Proteins in cell pellets of a Prevotella ruminicola and Anaerobutyricum hallii co-culture grown on fructose [1-330 of 1982]

Prevotella ruminicola, a Gram-negative rumen bacterium, was grown with Anaerobutyricum hallii, a Gram-positive gut butyrate producer, in YCFA medium with fructose as the carbon source. Cell-pellet proteins were fractionated by basic-pH reversed-phase chromatography and measured by label-free mass spectrometry.

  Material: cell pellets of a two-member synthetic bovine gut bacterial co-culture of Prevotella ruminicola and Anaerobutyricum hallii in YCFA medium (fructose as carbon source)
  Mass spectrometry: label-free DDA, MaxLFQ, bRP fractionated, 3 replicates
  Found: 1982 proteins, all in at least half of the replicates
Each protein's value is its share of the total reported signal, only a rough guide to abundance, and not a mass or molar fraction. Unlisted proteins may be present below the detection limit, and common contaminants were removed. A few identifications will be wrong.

Rank	Id	Description	Organism	Abundance (ppm)
1	WP_013063865.1	type I glyceraldehyde-3-phosphate dehydrogenase		19000
2	WP_096238950.1	acetyl-CoA C-acetyltransferase		17000
3	WP_013063408.1	lipoprotein	Prevotella ruminicola	16000
4	WP_096239477.1	type I glyceraldehyde-3-phosphate dehydrogenase		15000
5	WP_013063031.1	elongation factor Tu		9300
6	WP_013064454.1	OmpA family protein	Prevotella ruminicola	8600
7	WP_096238951.1	enoyl-CoA hydratase	Anaerobutyricum hallii	7400
8	WP_013065104.1	class II fructose-1,6-bisphosphate aldolase	Prevotella ruminicola	6800
9	WP_044921142.1	electron transfer flavoprotein subunit alpha/FixB family protein		6800
10	WP_013064050.1	HU family DNA-binding protein		6200
11	WP_096241303.1	propanediol/glycerol family dehydratase large subunit	Anaerobutyricum hallii	6000
12	WP_096239028.1	pyruvate:ferredoxin (flavodoxin) oxidoreductase	Anaerobutyricum hallii	6000
13	WP_013065231.1	phosphoenolpyruvate carboxykinase (ATP)		5900
14	WP_005346657.1	ketol-acid reductoisomerase	Anaerobutyricum hallii	5500
15	WP_013063372.1	NADP-specific glutamate dehydrogenase		5300
16	WP_013065322.1	nitrogen-fixing protein NifU		5000
17	WP_005343419.1	3-hydroxybutyryl-CoA dehydrogenase		5000
18	WP_005350609.1	triose-phosphate isomerase		4900
19	WP_021907072.1	aldehyde dehydrogenase EutE		4900
20	WP_013064390.1	hypothetical protein	Prevotella ruminicola	4900
21	WP_021906453.1	acyl-CoA dehydrogenase		4500
22	WP_096239601.1	dihydroxyacetone kinase subunit DhaK	Anaerobutyricum hallii	4500
23	WP_013064757.1	3-phosphoserine/phosphohydroxythreonine transaminase		4500
24	WP_013064302.1	biopolymer transporter ExbD		4400
25	WP_013065111.1	hypothetical protein	Prevotella ruminicola	4200
26	WP_013065033.1	galactose mutarotase		4100
27	WP_013065257.1	phosphoglycerate kinase		4000
28	WP_013063861.1	30S ribosomal protein S16		4000
29	WP_096239004.1	glycerol kinase GlpK	Anaerobutyricum hallii	4000
30	WP_013063888.1	tetratricopeptide repeat protein	Prevotella ruminicola	3800
31	WP_041385547.1	transketolase	Prevotella ruminicola	3700
32	WP_021907063.1	propanediol utilization microcompartment protein PduB		3700
33	WP_013064630.1	diphosphate--fructose-6-phosphate 1-phosphotransferase	Prevotella ruminicola	3500
34	WP_096240831.1	glycyl radical protein		3500
35	WP_096238871.1	phosphoenolpyruvate carboxykinase (ATP)		3500
36	WP_013063010.1	trigger factor		3200
37	WP_021907751.1	hypothetical protein		3200
38	WP_013065435.1	MotA/TolQ/ExbB proton channel family protein	Prevotella ruminicola	3200
39	WP_096241401.1	bifunctional diaminohydroxyphosphoribosylaminopyrimidine deaminase/5-amino-6-(5-phosphoribosylamino)uracil reductase RibD	Anaerobutyricum hallii	3100
40	WP_021907837.1	30S ribosomal protein S5		3100
41	WP_096239574.1	bifunctional 4-hydroxy-3-methylbut-2-enyl diphosphate reductase/30S ribosomal protein S1	Anaerobutyricum hallii	3100
42	WP_013065030.1	biopolymer transporter ExbD		3100
43	WP_013064326.1	succinate dehydrogenase/fumarate reductase iron-sulfur subunit	Prevotella ruminicola	3100
44	WP_021906452.1	electron transfer flavoprotein subunit beta/FixA family protein	Anaerobutyricum hallii	3000
45	WP_013064777.1	molecular chaperone DnaK	Prevotella ruminicola	2900
46	WP_013063070.1	hypothetical protein		2900
47	WP_013065496.1	triose-phosphate isomerase		2900
48	WP_005350607.1	phosphoglycerate kinase		2900
49	WP_074683752.1	hypothetical protein		2900
50	WP_005344403.1	propanediol utilization microcompartment protein PduA		2800
51	WP_096241301.1	diol dehydratase small subunit	Anaerobutyricum hallii	2800
52	WP_013064994.1	DNA polymerase III subunit beta		2800
53	WP_013063733.1	SusD/RagB family nutrient-binding outer membrane lipoprotein	Prevotella ruminicola	2800
54	WP_096241089.1	50S ribosomal protein L7/L12		2800
55	WP_013065372.1	pyruvate:ferredoxin (flavodoxin) oxidoreductase		2700
56	WP_096238934.1	cytidylate kinase-like family protein	Anaerobutyricum hallii	2700
57	WP_013064295.1	STAS domain-containing protein		2700
58	WP_013064299.1	galactokinase		2700
59	WP_013064789.1	OmpH family outer membrane protein	Prevotella ruminicola	2600
60	WP_013065477.1	fucose isomerase	Prevotella ruminicola	2600
61	WP_013064571.1	hypothetical protein	Prevotella ruminicola	2600
62	WP_021907828.1	50S ribosomal protein L4		2600
63	WP_096241302.1	propanediol/glycerol family dehydratase medium subunit	Anaerobutyricum hallii	2500
64	WP_013063203.1	elongation factor G		2500
65	WP_096241212.1	elongation factor G		2500
66	WP_013065488.1	acyl carrier protein		2500
67	WP_013065620.1	OmpA family protein	Prevotella ruminicola	2500
68	WP_013064089.1	winged helix-turn-helix domain-containing protein	Prevotella ruminicola	2500
69	WP_013063842.1	response regulator transcription factor		2500
70	WP_143040062.1	SusC/RagA family TonB-linked outer membrane protein	Prevotella ruminicola	2400
71	WP_013064028.1	electron transfer flavoprotein subunit beta/FixA family protein		2400
72	WP_013065116.1	fumarate hydratase	Prevotella ruminicola	2400
73	WP_096239083.1	class II fructose-1,6-bisphosphate aldolase	Anaerobutyricum hallii	2300
74	WP_013065079.1	glucosamine-6-phosphate deaminase		2300
75	WP_096239467.1	NADP-specific glutamate dehydrogenase	Anaerobutyricum hallii	2300
76	WP_080517169.1	Do family serine endopeptidase	Prevotella ruminicola	2300
77	WP_013065726.1	50S ribosomal protein L25/general stress protein Ctc	Prevotella ruminicola	2300
78	CS5B02G162800.1			2200
79	WP_096239039.1	endolytic transglycosylase MltG		2200
80	WP_096241126.1	30S ribosomal protein S8	Anaerobutyricum hallii	2200
81	WP_096239235.1	FGGY-family carbohydrate kinase		2200
82	WP_096241211.1	elongation factor Tu	Anaerobutyricum hallii	2200
83	WP_013063558.1	30S ribosomal protein S9		2100
84	WP_013064482.1	elongation factor Ts		2100
85	CS5D02G425100.1.cds1			2100
86	WP_013065523.1	30S ribosomal protein S2		2100
87	WP_013063542.1	fumarate reductase/succinate dehydrogenase flavoprotein subunit	Prevotella ruminicola	2000
88	WP_013065456.1	3-phosphoglycerate dehydrogenase		2000
89	WP_044922584.1	50S ribosomal protein L24		2000
90	WP_013065107.1	serine hydroxymethyltransferase		2000
91	WP_013064312.1	3-methyl-2-oxobutanoate dehydrogenase subunit VorB	Prevotella ruminicola	2000
92	WP_096241189.1	50S ribosomal protein L25		2000
93	WP_013064382.1	RagB/SusD family nutrient uptake outer membrane protein	Prevotella ruminicola	2000
94	WP_080517182.1	DUF3868 domain-containing protein	Prevotella ruminicola	1900
95	WP_013065238.1	TonB-dependent receptor	Prevotella ruminicola	1900
96	WP_033151233.1	ketol-acid reductoisomerase		1900
97	WP_013064300.1	RagB/SusD family nutrient uptake outer membrane protein	Prevotella ruminicola	1900
98	WP_021907224.1	ribosome recycling factor		1900
99	WP_021906808.1	superoxide reductase		1900
100	WP_013063092.1	F0F1 ATP synthase subunit beta		1900
101	WP_013063016.1	50S ribosomal protein L4	Prevotella ruminicola	1900
102	WP_013064049.1	phosphoribosylaminoimidazolecarboxamide formyltransferase		1900
103	WP_013065210.1	30S ribosomal protein S13		1800
104	WP_013065636.1	50S ribosomal protein L17		1800
105	WP_013065241.1	tetratricopeptide repeat protein		1800
106	WP_013065641.1	nucleotidyltransferase		1800
107	WP_096240742.1	phosphoenolpyruvate--protein phosphotransferase	Anaerobutyricum hallii	1800
108	WP_013065478.1	saccharopine dehydrogenase family protein		1800
109	WP_096240224.1	GGGtGRT protein		1700
110	WP_013063036.1	alpha-L-arabinofuranosidase	Prevotella ruminicola	1700
111	WP_013065728.1	50S ribosomal protein L1		1700
112	WP_021907834.1	50S ribosomal protein L5		1700
113	WP_013064198.1	polyribonucleotide nucleotidyltransferase	Prevotella ruminicola	1700
114	WP_096241283.1	phosphate acetyltransferase	Anaerobutyricum hallii	1700
115	WP_049769076.1	hypothetical protein		1700
116	WP_013065299.1	OmpH family outer membrane protein		1700
117	WP_013064141.1	30S ribosomal protein S8		1700
118	WP_013064524.1	3-oxoacyl-[acyl-carrier-protein] reductase	Prevotella ruminicola	1700
119	WP_021907831.1	30S ribosomal protein S3		1700
120	WP_005347514.1	30S ribosomal protein S10		1600
121	WP_021908208.1	4Fe-4S dicluster domain-containing protein	Anaerobutyricum hallii	1600
122	WP_096241215.1	transketolase family protein	Anaerobutyricum hallii	1600
123	WP_013065663.1	superoxide dismutase	Prevotella ruminicola	1600
124	WP_005347554.1	50S ribosomal protein L30		1600
125	WP_013064744.1	50S ribosomal protein L15		1600
126	WP_096240551.1	chaperonin GroEL	Anaerobutyricum hallii	1600
127	WP_013064936.1	co-chaperone GroES		1600
128	WP_006950479.1	DUF4295 domain-containing protein		1600
129	WP_096241125.1	50S ribosomal protein L6	Anaerobutyricum hallii	1600
130	WP_041385597.1	SPOR domain-containing protein	Prevotella ruminicola	1600
131	WP_013063889.1	rubrerythrin family protein		1600
132	WP_013064364.1	hypothetical protein		1600
133	WP_013063848.1	lipoprotein		1600
134	WP_021907832.1	50S ribosomal protein L16		1600
135	WP_013063397.1	carbohydrate kinase	Prevotella ruminicola	1600
136	WP_013065342.1	TonB-dependent receptor	Prevotella ruminicola	1600
137	WP_013063510.1	AMP-binding protein	Prevotella ruminicola	1500
138	WP_013063989.1	aminopeptidase		1500
139	WP_013064908.1	50S ribosomal protein L2		1500
140	WP_013065343.1	peptidylprolyl isomerase		1500
141	WP_096241128.1	50S ribosomal protein L3		1500
142	WP_013065032.1	50S ribosomal protein L14		1500
143	WP_005347555.1	50S ribosomal protein L15		1500
144	WP_021907074.1	BMC domain-containing protein	Anaerobutyricum hallii	1500
145	WP_013064508.1	NADP-specific glutamate dehydrogenase	Prevotella ruminicola	1500
146	WP_013064196.1	ribosome recycling factor		1400
147	WP_033149620.1	hypothetical protein	Prevotella ruminicola	1400
148	WP_005344954.1	30S ribosomal protein S7	Anaerobutyricum hallii	1400
149	WP_096239530.1	PTS mannose transporter subunit IIAB	Anaerobutyricum hallii	1400
150	WP_096240195.1	pyruvate, phosphate dikinase		1400
151	WP_013065233.1	50S ribosomal protein L19		1400
152	WP_013063640.1	pyruvate, phosphate dikinase	Prevotella ruminicola	1400
153	WP_021908150.1	glycerol dehydrogenase		1400
154	WP_013064963.1	50S ribosomal protein L11		1400
155	WP_013064397.1	IMP dehydrogenase		1400
156	WP_021907780.1	glucose-6-phosphate isomerase	Anaerobutyricum hallii	1400
157	WP_013065667.1	50S ribosomal protein L5		1400
158	WP_013064534.1	glucose-6-phosphate isomerase	Prevotella ruminicola	1400
159	WP_013063032.1	acyl-CoA carboxylase subunit beta	Prevotella ruminicola	1400
160	WP_096241399.1	6,7-dimethyl-8-ribityllumazine synthase	Anaerobutyricum hallii	1400
161	WP_041386844.1	insulinase family protein	Prevotella ruminicola	1400
162	WP_013065441.1	energy transducer TonB	Prevotella ruminicola	1400
163	WP_096238992.1	SPFH/Band 7/PHB domain protein		1400
164	WP_028902366.1	30S ribosomal protein S5		1400
165	WP_013064787.1	beta-ketoacyl-ACP synthase II	Prevotella ruminicola	1300
166	WP_021907153.1	acyl-CoA dehydrogenase		1300
167	WP_096239055.1	6-phosphofructokinase	Anaerobutyricum hallii	1300
168	WP_013064223.1	TonB-dependent receptor	Prevotella ruminicola	1300
169	WP_041385963.1	DUF349 domain-containing protein	Prevotella ruminicola	1300
170	WP_005347549.1	50S ribosomal protein L18		1300
171	WP_013063532.1	30S ribosomal protein S14		1300
172	WP_013063602.1	phosphate acetyltransferase	Prevotella ruminicola	1300
173	WP_021906718.1	IMP dehydrogenase		1300
174	WP_041385484.1	insulinase family protein	Prevotella ruminicola	1200
175	WP_013064074.1	AhpC/TSA family protein		1200
176	WP_013063631.1	30S ribosomal protein S1		1200
177	WP_013064185.1	50S ribosomal protein L35		1200
178	WP_041386329.1	RagB/SusD family nutrient uptake outer membrane protein	Prevotella ruminicola	1200
179	WP_013065156.1	serine--tRNA ligase		1200
180	WP_013064765.1	30S ribosomal protein S18		1200
181	WP_096238955.1	butyryl-CoA:acetate CoA-transferase	Anaerobutyricum hallii	1200
182	WP_096241174.1	substrate-binding domain-containing protein	Anaerobutyricum hallii	1200
183	WP_013064972.1	protein translocase subunit SecDF	Prevotella ruminicola	1200
184	WP_013065701.1	DUF4468 domain-containing protein	Prevotella ruminicola	1200
185	WP_013064747.1	30S ribosomal protein S4		1200
186	SHI72257.1	electron transfer flavoprotein alpha subunit	Butyrivibrio fibrisolvens	1200
187	WP_021907677.1	co-chaperone GroES		1200
188	WP_013064696.1	TonB-dependent receptor	Prevotella ruminicola	1200
189	WP_013064528.1	preprotein translocase subunit SecG		1200
190	WP_005347562.1	DUF1667 domain-containing protein		1200
191	WP_013063037.1	FKBP-type peptidyl-prolyl cis-trans isomerase		1200
192	WP_013064429.1	DNA-directed RNA polymerase subunit beta'	Prevotella ruminicola	1200
193	WP_013064135.1	peptidylprolyl isomerase	Prevotella ruminicola	1200
194	WP_013064754.1	DUF4980 domain-containing protein	Prevotella ruminicola	1200
195	WP_005345699.1	50S ribosomal protein L11		1100
196	WP_021908273.1	YebC/PmpR family DNA-binding transcriptional regulator		1100
197	WP_021906781.1	AbrB/MazE/SpoVT family DNA-binding domain-containing protein		1100
198	WP_143040162.1	M13 family metallopeptidase	Prevotella ruminicola	1100
199	WP_021908065.1	30S ribosomal protein S13		1100
200	WP_096241400.1	GTP cyclohydrolase II	Anaerobutyricum hallii	1100
201	WP_028908156.1	tRNA (guanosine(46)-N7)-methyltransferase TrmB	Prevotella ruminicola	1100
202	WP_013063135.1	30S ribosomal protein S7		1100
203	WP_013063716.1	UDP-glucose 4-epimerase GalE		1100
204	WP_021907265.1	aspartate-semialdehyde dehydrogenase		1100
205	WP_013063286.1	50S ribosomal protein L7/L12		1100
206	WP_013065627.1	type II 3-dehydroquinate dehydratase		1100
207	WP_013065643.1	YebC/PmpR family DNA-binding transcriptional regulator		1100
208	WP_096239362.1	trigger factor	Anaerobutyricum hallii	1100
209	WP_013065707.1	2,3-bisphosphoglycerate-independent phosphoglycerate mutase	Prevotella ruminicola	1100
210	WP_049769087.1	hypothetical protein	Prevotella ruminicola	1100
211	WP_041386892.1	TonB-dependent receptor	Prevotella ruminicola	1100
212	WP_013064715.1	30S ribosomal protein S10		1100
213	WP_013064811.1	methylmalonyl-CoA epimerase		1100
214	WP_013063855.1	acyl-CoA dehydrogenase	Prevotella ruminicola	1100
215	WP_033149670.1	efflux RND transporter periplasmic adaptor subunit		1100
216	WP_021907151.1	electron transfer flavoprotein subunit beta/FixA family protein		1100
217	WP_013065308.1	hypothetical protein		1100
218	WP_096240912.1	threonine synthase	Anaerobutyricum hallii	1100
219	WP_005349454.1	glucose-1-phosphate adenylyltransferase	Anaerobutyricum hallii	1100
220	WP_013064062.1	type B 50S ribosomal protein L31		1100
221	WP_033150862.1	bifunctional 4-hydroxy-2-oxoglutarate aldolase/2-dehydro-3-deoxy-phosphogluconate aldolase		1000
222	WP_096239524.1	FAD-binding oxidoreductase		1000
223	AVO73689.1	chaperonin GroEL	Megasphaera elsdenii	1000
224	WP_013064365.1	DNA-directed RNA polymerase subunit alpha		1000
225	WP_021906549.1	50S ribosomal protein L1		1000
226	WP_013064329.1	50S ribosomal protein L9		1000
227	WP_013064878.1	TerD family protein	Prevotella ruminicola	1000
228	WP_013064086.1	pseudouridine synthase		1000
229	WP_013065548.1	methylmalonyl-CoA mutase small subunit	Prevotella ruminicola	1000
230	WP_096239481.1	ABC transporter substrate-binding protein	Anaerobutyricum hallii	1000
231	WP_013064453.1	elongation factor P		1000
232	WP_013065490.1	aminoacyl-histidine dipeptidase	Prevotella ruminicola	990
233	WP_096239108.1	glutamine--fructose-6-phosphate transaminase (isomerizing)	Anaerobutyricum hallii	990
234	WP_013063391.1	translation initiation factor IF-3		990
235	WP_013064431.1	alpha-mannosidase	Prevotella ruminicola	980
236	WP_013063642.1	4Fe-4S binding protein	Prevotella ruminicola	980
237	WP_096240408.1	molecular chaperone DnaK		980
238	WP_096240718.1	carboxyl transferase	Anaerobutyricum hallii	980
239	WP_033150082.1	DUF4301 family protein		980
240	WP_013064542.1	30S ribosomal protein S3		980
241	WP_005350505.1	BMC domain-containing protein		980
242	WP_021907691.1	dihydroxyacetone kinase subunit L		960
243	WP_096239902.1	elongation factor Ts		960
244	WP_041385475.1	capsule biosynthesis protein	Prevotella ruminicola	960
245	WP_013065574.1	acetate kinase	Prevotella ruminicola	950
246	WP_013064077.1	50S ribosomal protein L10		950
247	WP_013065631.1	tellurium resistance protein	Prevotella ruminicola	940
248	WP_049769118.1	hypothetical protein	Prevotella ruminicola	940
249	WP_013063508.1	oxaloacetate decarboxylase	Prevotella ruminicola	940
250	WP_013063574.1	30S ribosomal protein S6		930
251	WP_013063597.1	50S ribosomal protein L21		920
252	WP_013063435.1	pyridoxal phosphate-dependent aminotransferase		920
253	WP_096239422.1	rubrerythrin family protein	Anaerobutyricum hallii	910
254	WP_021907829.1	50S ribosomal protein L2	Anaerobutyricum hallii	910
255	WP_013065585.1	molecular chaperone DnaK		910
256	WP_013064140.1	ACP S-malonyltransferase		900
257	WP_013064385.1	50S ribosomal protein L20		900
258	WP_096241127.1	50S ribosomal protein L23		900
259	WP_096241700.1	DNA-directed RNA polymerase subunit beta		900
260	WP_013063140.1	50S ribosomal protein L28		900
261	WP_013063890.1	adenylate kinase		890
262	WP_013064693.1	TonB-dependent receptor	Prevotella ruminicola	890
263	WP_013065209.1	50S ribosomal protein L29		890
264	WP_013063615.1	transcription termination factor Rho	Prevotella ruminicola	880
265	WP_005344638.1	50S ribosomal protein L13		880
266	WP_013065223.1	electron transfer flavoprotein subunit alpha/FixB family protein	Prevotella ruminicola	880
267	WP_013065722.1	sugar kinase		870
268	WP_013063360.1	50S ribosomal protein L13		870
269	WP_041386313.1	hypothetical protein	Prevotella ruminicola	870
270	WP_013065385.1	glycogen/starch synthase	Prevotella ruminicola	870
271	WP_013065434.1	chaperonin GroEL		870
272	WP_021908295.1	30S ribosomal protein S16		860
273	WP_041386276.1	M13 family metallopeptidase	Prevotella ruminicola	860
274	WP_096239081.1	phospho-sugar mutase	Anaerobutyricum hallii	850
275	WP_096239677.1	transporter substrate-binding domain-containing protein	Anaerobutyricum hallii	850
276	WP_013065531.1	MoxR family ATPase		850
277	WP_143040130.1	beta-glucosidase	Prevotella ruminicola	850
278	WP_021907062.1	iron-containing alcohol dehydrogenase		840
279	CS3B02G186100.1			840
280	WP_013064567.1	glycine cleavage system protein GcvH		830
281	WP_013064788.1	phosphoribosylaminoimidazolesuccinocarboxamide synthase		830
282	WP_096239214.1	shikimate dehydrogenase	Anaerobutyricum hallii	820
283	WP_021908149.1	phosphate acetyltransferase		820
284	WP_013064825.1	UDP-3-O-(3-hydroxymyristoyl)glucosamine N-acyltransferase		820
285	WP_021908168.1	50S ribosomal protein L20		810
286	WP_013064305.1	RagB/SusD family nutrient uptake outer membrane protein	Prevotella ruminicola	810
287	WP_033150869.1	glutamine-hydrolyzing carbamoyl-phosphate synthase small subunit		810
288	WP_096241194.1	pyruvate kinase	Anaerobutyricum hallii	800
289	WP_013064955.1	SIMPL domain-containing protein		800
290	WP_096241115.1	DNA-directed RNA polymerase subunit alpha	Anaerobutyricum hallii	800
291	WP_021906964.1	ribose 5-phosphate isomerase B		790
292	WP_013064235.1	orotate phosphoribosyltransferase		790
293	WP_013065273.1	phosphoribosylformylglycinamidine synthase	Prevotella ruminicola	790
294	WP_013065340.1	50S ribosomal protein L33		790
295	WP_096240966.1	phosphoribosylaminoimidazolesuccinocarboxamide synthase	Anaerobutyricum hallii	790
296	WP_013065318.1	thioredoxin	Prevotella ruminicola	790
297	WP_013064392.1	MBL fold metallo-hydrolase	Prevotella ruminicola	780
298	WP_013064193.1	TrpB-like pyridoxal phosphate-dependent enzyme		780
299	WP_013063522.1	DUF4960 domain-containing protein		780
300	WP_013065731.1	adenylosuccinate synthase	Prevotella ruminicola	770
301	WP_096241090.1	50S ribosomal protein L10	Anaerobutyricum hallii	770
302	WP_013063003.1	isoleucine--tRNA ligase	Prevotella ruminicola	760
303	WP_041385587.1	C1 family peptidase		760
304	WP_013065193.1	DNA-directed RNA polymerase subunit beta		760
305	WP_013064349.1	RagB/SusD family nutrient uptake outer membrane protein	Prevotella ruminicola	750
306	WP_074683885.1	hypothetical protein	Prevotella ruminicola	750
307	WP_033150052.1	Na(+)-translocating NADH-quinone reductase subunit A		750
308	WP_028906567.1	transcription termination/antitermination protein NusA		750
309	WP_021908156.1	iMP cyclohydrolase-like protein		750
310	WP_096239564.1	elongation factor G	Anaerobutyricum hallii	740
311	WP_028907129.1	2-oxoglutarate oxidoreductase		740
312	WP_013065551.1	pyridoxal 5'-phosphate synthase lyase subunit PdxS	Prevotella ruminicola	740
313	WP_013063152.1	elongation factor G	Prevotella ruminicola	730
314	WP_013063227.1	ribose-phosphate pyrophosphokinase		730
315	WP_013065084.1	DNA-binding protein	Prevotella ruminicola	720
316	WP_028907532.1	hypothetical protein		720
317	WP_013064423.1	purine-nucleoside phosphorylase	Prevotella ruminicola	720
318	WP_021906320.1	lactoylglutathione lyase		720
319	WP_028908504.1	biotin/lipoyl-binding protein		720
320	WP_013063559.1	aspartate kinase		720
321	WP_013064519.1	preprotein translocase subunit SecA		720
322	WP_005343669.1	50S ribosomal protein L21		720
323	WP_013064094.1	branched-chain amino acid aminotransferase	Prevotella ruminicola	710
324	WP_013065504.1	glycoside hydrolase family 97 protein	Prevotella ruminicola	710
325	WP_096241110.1	rod shape-determining protein		710
326	WP_013064246.1	50S ribosomal protein L3		710
327	WP_096241122.1	NAD(P)/FAD-dependent oxidoreductase	Anaerobutyricum hallii	700
328	WP_041385948.1	DUF4981 domain-containing protein	Prevotella ruminicola	700
329	WP_005344640.1	30S ribosomal protein S9	Anaerobutyricum hallii	700
330	WP_013063623.1	acyl-ACP--UDP-N-acetylglucosamine O-acyltransferase		700

Prevotella contributes Gram-negative envelope proteins: a lipoprotein, an OmpA family protein, ExbD biopolymer transporters and a MotA/TolQ/ExbB channel. Anaerobutyricum hallii is marked by propanediol-utilization microcompartment proteins (PduA, PduB), aldehyde dehydrogenase EutE, a propanediol/glycerol dehydratase and glycerol kinase, consistent with its known ability to metabolize glycerol and 1,2-propanediol.